Title: XIAP (Sus scrofa X-linked inhibitor of apoptosis (XIAP), mRNA.) in Sus scrofa

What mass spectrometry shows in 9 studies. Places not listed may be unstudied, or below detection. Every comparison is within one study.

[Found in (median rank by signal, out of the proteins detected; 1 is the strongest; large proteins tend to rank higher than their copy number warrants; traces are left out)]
pancreas; no. 2600 of 6500 (2 studies, 1500 to 3600)
skeletal muscle; no. 2000 of 3000 (1 study)
pancreatic ductal organoids; no. 3500 of 8300 (1 study)
left ventricle; no. 2800 of 5000 (1 study)
right ventricle; no. 2900 of 5000 (1 study)
endometrium; no. 2900 of 5100 (1 study)
left atrium; no. 3100 of 5200 (1 study)
right atrium; no. 3300 of 5200 (1 study)
lung; no. 3600 of 6100 (1 study)
liver; no. 3800 of 5600 (1 study)
pituitary gland; no. 4300 of 6400 (1 study)